== Homo sapiens GPA33 Cell surface A33 antigen ==

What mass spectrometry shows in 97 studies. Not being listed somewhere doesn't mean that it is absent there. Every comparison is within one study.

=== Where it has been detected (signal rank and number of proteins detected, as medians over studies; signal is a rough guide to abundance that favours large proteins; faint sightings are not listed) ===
- intestinal organoid monolayers (Homo sapiens with microbial community) | #140 of 6300 (1 study)
- colon goblet cells | #180 of 6800 (1 study)
- patient-derived tumoroids | #210 of 6600 (1 study)
- jejunal enterocytes | #260 of 6200 (1 study)
- colorectal adenoma | #330 of 5200 (2 studies, 230 to 440)
- jejunal mucosa | #420 of 6400 (1 study)
- colon mucosa | #360 of 3700 (4 studies, 210 to 500)
- intestine | #280 of 2400 (2 studies, 260 to 300)
- rectal cancer | #450 of 4000 (1 study)
- LS180 cells | #800 of 11000 (1 study)
- colon | #500 of 4300 (9 studies, middle half 420 to 560)
- transplanted colon organoids | #580 of 4700 (1 study)
- ascending colon | #420 of 2300 (1 study)
- terminal ileum | #350 of 1500 (1 study)
- AsPC-1 cells | #620 of 4000 (3 studies, 510 to 1200)
- proximal colon | #420 of 1600 (1 study)
- distal colon | #460 of 1600 (1 study)
- SW1463 cells | #1100 of 8600 (1 study)
- ileal surface epithelium | #390 of 1100 (1 study)
- GP2d cells | #960 of 6200 (1 study)
- colorectal cancer organoids | #980 of 6200 (3 studies, 250 to 1700)
- ileum | #750 of 3500 (1 study)
- liver metastasis | #1100 of 7000 (1 study)
- LS174T cells | #960 of 4700 (2 studies, 490 to 1400)
- duodenum | #520 of 1300 (2 studies, 470 to 570)
- 3D intestinal model | #520 of 1100 (1 study)
- colon organoids | #970 of 3300 (3 studies, 470 to 1100)
- bronchoalveolar lavage fluid | #1400 of 4600 (1 study)
- colorectal tumor | #1300 of 4000 (5 studies, 340 to 1800)
- 3D intestinal model (Homo sapiens with Entamoeba histolytica) | #730 of 1200 (1 study)
- pancreatic cancer cell lines | #1300 of 3500 (1 study)
- LS1034 cells | #2100 of 7900 (1 study)
- Caco-2 cells | #1500 of 3900 (2 studies, 1400 to 1600)
- 3D bone model | #1500 of 3300 (1 study)
- KM12 cells | #2100 of 6700 (1 study)
- urine | #1000 of 1500 (1 study)
- jejunal enteroids | #2300 of 6700 (1 study)
- regulatory T cells | #1600 of 3100 (1 study)
- T-ALL cells | #2600 of 7500 (1 study)
- pancreatic duct-like organoids | #1900 of 3900 (1 study)
- choroid plexus organoids | #2500 of 6300 (1 study)
- peripheral blood mononuclear cells | #2600 of 6300 (2 studies, 1800 to 3400)
- intestinal epithelial cell monolayers | #2500 of 5500 (1 study)
- THP-1 macrophages | #2700 of 6300 (2 studies, 1700 to 3600)
- gastric cancer cell lines | #2900 of 7500 (1 study)
- naive T cells | #2500 of 5400 (1 study)
- Caco-2 cells (Homo sapiens with Severe acute respiratory syndrome coronavirus 2) | #2500 of 5200 (1 study)
- conventional CD4+ T cells | #1900 of 3000 (1 study)
- memory T cells | #2700 of 5500 (1 study)
- esophagus | #2200 of 3400 (1 study)
- colon submucosa/wall | #2100 of 3000 (1 study)
- THP-1 macrophages (Homo sapiens with Vaccinia virus) | #3300 of 7200 (1 study)
- enteroids | #3100 of 6300 (1 study)
- CD4+CCR6+ T cells | #3200 of 5000 (1 study)
- AML cells | #3300 of 5400 (2 studies, 2500 to 4100)
- Jurkat cells | #4300 of 7500 (1 study)
- CD4+ T cells | #4800 of 7700 (2 studies, 4700 to 4900)
- MIA PaCa-2 cells | #5900 of 8600 (1 study)

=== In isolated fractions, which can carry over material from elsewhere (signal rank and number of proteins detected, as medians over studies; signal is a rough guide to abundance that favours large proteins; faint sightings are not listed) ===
- THP-1 cells, cell surface | #98 of 540 (1 study)
- A3.01 cells, extracellular vesicles | #120 of 770 (1 study)
- pancreatic cancer cell lines, culture medium | #340 of 1800 (1 study)
- Caco-2 cells, membranes | #490 of 2600 (1 study)
- Jurkat cells, SMA-resistant membranes | #410 of 1500 (1 study)
- LoVo cells, extracellular vesicles | #500 of 2000 (1 study)
- appendix, lysosome-enriched fraction | #520 of 2100 (1 study)
- colorectal cancer organoids, culture medium | #840 of 3700 (1 study)
- pancreatic cancer cell lines, cell surface | #830 of 3600 (1 study)

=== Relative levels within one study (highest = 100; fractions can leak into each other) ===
- large intestine cancer cell lines 100, stomach cancer cell lines 17, endometrium cancer cell lines 13, prostate cancer cell lines 12, down to central nervous system cancer cell lines 3
- HCC1187 cells 100, HCC70 cells 77, HCC1937 cells 69, LCC2 cells 65, down to BT-549 cells 39
- RPMI-8402 cells 100, CCRF-CEM cells 73, P12-ICHIKAWA cells 38, MOLT-4 cells 27, down to 380 cells 2
- Caco-2 cells membranes 100
- AsPC-1 cells 100, HPAC cells 1, PANC-1 cells 1
- fractions of DiFi cells: extracellular vesicles 100, heavy extracellular vesicles 26

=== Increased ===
- differentiated cells vs stem cells — differentiated epithelial cells of human colon organoids grown in vitro vs stem cells of human colon organoids grown in vitro — 2.3x (n=3)
- goblet cells vs stem cells — goblet cells of human colon organoids grown in vitro vs stem cells of human colon organoids grown in vitro — 1.5x (n=3)
- Barrett's esophagus vs normal esophagus — esophageal biopsies from humans — 2.3x (n=5)
- MLN4924 vs DMSO in cysteine-free medium — human HEK293T cells — 1.6x (n=4)
- basal-out suspension culture vs Matrigel culture, both in differentiation medium for 6 days — human jejunal enteroids derived from adult stem cells — 14x (n=4)
- apical-out suspension culture vs Matrigel culture, both in differentiation medium for 6 days — human jejunal enteroids derived from adult stem cells — 7.7x (n=4)
- hypoxia vs normoxia, both at pH 7.4 — human SW1222 colorectal cancer cells — 3.7x (n=3)
- reconditioning with whole blood vs decellularized — tissue-engineered human veins — 2.1x (n=15)

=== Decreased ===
- term vs second trimester gestation — extracellular vesicles isolated from human amniotic fluid — quantified only in Second trimester (n=6)
- Crohn's disease affected area vs control — ascending colon biopsies from pediatric patients — 2.2x (n=32)
- ulcerative colitis affected area vs control — ascending colon biopsies from pediatric patients — 3.1x (n=30)
- Crohn's disease affected area vs non-affected area — ascending colon biopsies from pediatric patients — 1.6x (n=32)
- colon tumour vs non-tumour mucosa — extracellular vesicles isolated from the interstitium of human colon tissue — 7.4x (n=10)
- primary colorectal cancer tumour vs normal colon tissue — formalin-fixed paraffin-embedded tissue from colorectal cancer patients — 2.2x (n=16)
- primary colorectal carcinoma vs normal adjacent mucosa — colon tissue of patients with metastatic colorectal cancer — 7.5x (n=4)
- colorectal cancer tumor vs adjacent normal tissue — colon tissue from colorectal cancer patients — 2x (n=45)
- inflamed Crohn's disease vs non-IBD control — colon mucosa from surgical resections of humans — 1.8x (n=8)
- colorectal cancer vs adenoma — colorectal carcinoma tissue vs colorectal adenoma tissue — 2.4x (n=30)
- colorectal adenocarcinoma vs matched benign colonic mucosa — colorectal adenocarcinoma tissue of colorectal cancer patients vs colonic mucosa of colorectal cancer patients — 4.7x (n=15)
- Crohn's disease vs healthy control — intestinal biopsies (ileum or colon) from newly diagnosed, treatment-naive patients and healthy controls — 2x (n=67)
- day 10 of neuronal differentiation vs undifferentiated iPSCs — human KOLF2.1J iPSCs differentiated into neurons in culture — 3.3x (n=5)
- day 14 of neuronal differentiation vs undifferentiated iPSCs — human KOLF2.1J iPSCs differentiated into neurons in culture — 2.5x (n=5)
- day 21 of neuronal differentiation vs undifferentiated iPSCs — human KOLF2.1J iPSCs differentiated into neurons in culture — 2.5x (n=5)

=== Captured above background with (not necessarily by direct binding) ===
- basolateral biotinylated pull-down vs non-biotinylated background — NeutrAvidin pull-downs from polarized human T84 cell monolayers on transwell inserts — 66x (n=4)

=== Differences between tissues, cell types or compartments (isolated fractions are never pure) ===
- membrane/organelle fraction vs cytosol, resting cells — Homo sapiens CD4+ T cells — 3.4x higher (n=3)
- exomeres vs extracellular vesicle pellet, 2D culture — conditioned medium of human DiFi colorectal cancer cells — 5.8x lower (n=3)
- supermeres vs extracellular vesicle pellet, 2D culture — conditioned medium of human DiFi colorectal cancer cells — 11x lower (n=3)
- exomeres vs extracellular vesicle pellet, 3D culture — conditioned medium of human DiFi colorectal cancer cells — quantified only in EV pellet 3D (n=3)
- supermeres vs extracellular vesicle pellet, 3D culture — conditioned medium of human DiFi colorectal cancer cells — quantified only in EV pellet 3D (n=3)
- non-vesicular fraction vs small EVs — conditioned medium of human DiFi colorectal cancer cells grown in a 3D hollow-fiber bioreactor — quantified only in Small EVs (n=4)
- 30,000 g pellet vs 10,000 g pellet — extracellular vesicles from conditioned medium of human Jurkat cells — 1.9x higher (n=3)
- 100,000 g pellet vs 10,000 g pellet — extracellular vesicles from conditioned medium of human Jurkat cells — 3x higher (n=3)
- regulatory T cells vs conventional CD4+ T cells — Homo sapiens — 1.6x higher (n=3)

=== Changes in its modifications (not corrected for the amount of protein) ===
- S313 phosphorylation (Q99795): MRTX1257 (24 h) vs DMSO — human SW837 colorectal cancer cells — 1.4x higher (n=4)
- S313 phosphorylation (Q99795): MRTX1257 (72 h) vs DMSO — human SW837 colorectal cancer cells — 3.4x higher (n=4)
- S313 phosphorylation (Q99795): ETC-159 (56 h) vs vehicle — orthotopic xenograft tumours of human HPAF-II pancreatic cancer cells in NSG mice — 7.2x higher (n=5)